# Pseudomonas putida KT2440 evolved strain LSM1 grown on a sugar mixture versus glucose

LSM1 is a clone of an engineered xylose- and arabinose-using Pseudomonas putida KT2440 strain, isolated after adaptive laboratory evolution in low-concentration mixtures of glucose, xylose and arabinose. Here it was grown either in a high-concentration mixture of sugars or in glucose minimal medium, and whole-cell proteomes were compared.

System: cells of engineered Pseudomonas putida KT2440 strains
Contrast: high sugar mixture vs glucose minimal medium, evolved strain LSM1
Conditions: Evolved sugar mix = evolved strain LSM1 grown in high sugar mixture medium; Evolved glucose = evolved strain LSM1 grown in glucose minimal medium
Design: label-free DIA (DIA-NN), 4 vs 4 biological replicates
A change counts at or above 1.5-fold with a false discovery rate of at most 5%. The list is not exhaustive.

Of 1704 proteins tested, 60 were higher and 37 lower in “Evolved sugar mix” than in “Evolved glucose”.

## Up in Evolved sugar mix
symbol	name	fold	replicates_agreeing
ssuD	Alkanesulfonate monooxygenase	23×	4/4
ssuF	Organosulfonate utilization protein SsuF	22×	4/4
lldD	L-lactate dehydrogenase	20×	4/4
PP_2652	Hydratase/decarboxylase, putative	18×	4/4
PP_2426	D-isomer specific 2-hydroxyacid dehydrogenase family protein	18×	4/4
PP_1661	Dehydrogenase subunit, putative	13×	4/4
aspA	Aspartate ammonia-lyase	8.8×	4/4
ssuE	FMN reductase (NADPH)	8.1×	4/4
PP_3528	ABC transporter, periplasmic substrate-binding protein, putative	7.9×	4/4
PP_1400	Dicarboxylate MFS transporter	5.9×	4/4
cioA	Ubiquinol oxidase subunit I, cyanide insensitive	5.3×	4/4
cysP	Sulfate ABC transporter, periplasmic sulfate-binding protein	5.2×	4/4
PP_0170	ABC transporter, periplasmic binding protein	4.9×	4/4
mscL	Large-conductance mechanosensitive channel	4.4×	4/4
PP_0806	Surface adhesion protein, putative	4×	4/4
PP_5165	Lipoprotein, putative	3.9×	4/4
PP_3290	Universal stress protein family	3.9×	4/4
bfr	Ferroxidase	3.9×	4/4
PP_1987	Methlytransferase, UbiE/COQ5 family	3.7×	4/4
PP_0887	Histidine kinase	3.6×	4/4
PP_0154	Acetyl-CoA hydrolase/transferase family protein	3.4×	4/4
leuC	3-isopropylmalate dehydratase large subunit	3.3×	4/4
PP_0482	Ferroxidase	3.2×	4/4
PP_3288	Universal stress protein family	3×	4/4
leuB	3-isopropylmalate dehydrogenase	2.9×	4/4
leuD	3-isopropylmalate dehydratase small subunit	2.8×	4/4
PP_5008	Polyhydroxyalkanoate granule-associated protein GA1	2.8×	4/4
PP_3089	Type VI secretion system effector, Hcp1 family	2.7×	4/4
ansB	Glutaminase-asparaginase	2.6×	4/4
PP_2379	Sco1/SenC family protein	2.3×	4/4
leuA	2-isopropylmalate synthase	2.2×	4/4
lsfA	Antioxidant protein LsfA	2.2×	4/4
PP_1070	Amino acid ABC transporter, permease protein	2.1×	4/4
PP_3234	Heat shock protein, HSP20 family	1.9×	4/4
PP_4305	Periplasmic thiosulfate-binding protein	1.8×	4/4
pedE	Quinoprotein alcohol dehydrogenase PedE	1.8×	4/4
sdhD	Succinate dehydrogenase, hydrophobic membrane anchor protein	1.8×	4/4
PP_5007	Polyhydroxyalkanoate granule-associated protein GA2	1.8×	4/4
cyoB	Cytochrome o ubiquinol oxidase, subunit I	1.8×	4/4
oprH	Outer membrane protein H1	1.8×	4/4
phoP	Transcriptional regulatory protein PhoP	1.8×	4/4
PP_0888	Response regulator	1.8×	4/4
sdhC	Succinate dehydrogenase, cytochrome b556 subunit	1.7×	4/4
PP_4259	Iron-sulfur cluster-binding protein	1.7×	4/4
kgdA	2-oxoglutarate dehydrogenase, E1 component	1.7×	4/4
sdhA	Succinate dehydrogenase flavoprotein subunit	1.7×	4/4
PP_4870	Azurin	1.7×	4/4
cyoA	Cytochrome o ubiquinol oxidase, subunit II	1.6×	4/4
PP_0126	Cytochrome c4	1.6×	4/4
PP_1111	Synthetase, putative	1.6×	4/4
ccoP-1	Cbb3-type cytochrome c oxidase subunit	1.6×	4/4
sdhB	Succinate dehydrogenase, iron-sulfur protein	1.5×	4/4
cysA	Sulfate/thiosulfate import ATP-binding protein CysA	1.5×	4/4

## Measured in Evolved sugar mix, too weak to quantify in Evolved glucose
gene	protein	replicates_detected
PP_2651	Major facilitator family transporter	4/4
PP_2585	Aldehyde dehydrogenase family protein	4/4
ssuA	Sulfonate ABC transporter, periplasmic sulfonate-binding protein SsuA	4/4
ssuB	Aliphatic sulfonates import ATP-binding protein SsuB	4/4
PP_0224	Monooxygenase, DszC family	4/4
PP_0221	ABC transporter, periplasmic binding protein, putative	4/4
ssuC	Sulfonate ABC transporter, permease protein SsuC	4/4

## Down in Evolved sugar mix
gene	protein	fold	replicates_agreeing
cfa	Cyclopropane-fatty-acyl-phospholipid synthase	24×	3/3
PP_3796	L-ornithine N5-oxygenase	14×	3/3
dctA	C4-dicarboxylate transport protein	12×	4/4
PP_4243	Pyoverdine synthetase	11×	3/3
PP_4804	Lipoprotein, rare lipoprotein A family	10×	4/4
PP_4753	N-methylproline demethylase, putative	4.5×	4/4
PP_2874	Uncharacterized protein	4×	4/4
ppsD	Non-ribosomal siderophore peptide synthetase	3.9×	4/4
PP_0063	Lipid A biosynthesis lauroyl acyltransferase, putative	3.8×	4/4
PP_4863	Branched-chain amino acid ABC transporter, ATP-binding protein	3.8×	4/4
proC-1	Pyrroline-5-carboxylate reductase	3.4×	4/4
PP_3775	Sarcosine oxidase, putative	3.4×	4/4
PP_1838	Sulfatase N-terminal domain-containing protein	3.1×	4/4
PP_5377	Metal-binding protein	3.1×	4/4
PP_1865	ISPpu8, transposase	3×	3/3
ilvA-2	L-threonine dehydratase	2.4×	4/4
PP_4867	Branched-chain amino acid ABC transporter, periplasmic amino acid-binding protein	2.3×	4/4
aapJ	General amino acid ABC transporter, periplasmic binding protein	2.2×	4/4
betB	Betaine aldehyde dehydrogenase	2.2×	4/4
dppA	Dipeptide ABC transporter, periplasmic dipeptide-binding protein	2.2×	4/4
PP_0412	Polyamine ABC transporter, periplasmic polyamine-binding protein	2.1×	4/4
argA	Amino-acid acetyltransferase	2.1×	4/4
trhO	tRNA uridine(34) hydroxylase	2×	4/4
PP_1017	Sugar ABC transporter, permease protein	1.9×	4/4
accC-2	Acetyl-CoA carboxylase, biotin carboxylase	1.9×	4/4
oadA	Oxaloacetate decarboxylase, alpha subunit	1.8×	4/4
oprB-1	Porin B	1.8×	4/4
PP_4689	Heme/hemin ABC transporter, periplasmic heme/hemin-binding protein	1.7×	4/4
coaBC	Phosphopantothenoylcysteine decarboxylase/phosphopantothenate--cysteine ligase	1.7×	4/4
PP_1314	Oxidoreductase, aldo/keto reductase family	1.7×	4/4
braC	Branched-chain amino acid ABC transporter, periplasmic amino acid-binding protein	1.6×	4/4
PP_1792	Glycosyl transferase, group 2 family protein	1.6×	4/4
aceA	Isocitrate lyase	1.6×	4/4
zwf-1	Glucose-6-phosphate 1-dehydrogenase	1.6×	4/4
rpoS	RNA polymerase sigma factor RpoS	1.6×	4/4
fadB	Fatty acid oxidation complex subunit alpha	1.6×	4/4
lipA	Lipoyl synthase	1.5×	4/4

Proteins for using organic sulfonates as a sulfur source (SsuA–F) and the sulfate-binding protein CysP rise strongly in the sugar mixture, a response typical of limited sulfate supply. L-lactate dehydrogenase and leucine biosynthesis enzymes also increase. Pyoverdine siderophore enzymes, including the ornithine N5-oxygenase, and glucose uptake proteins such as OprB are lower.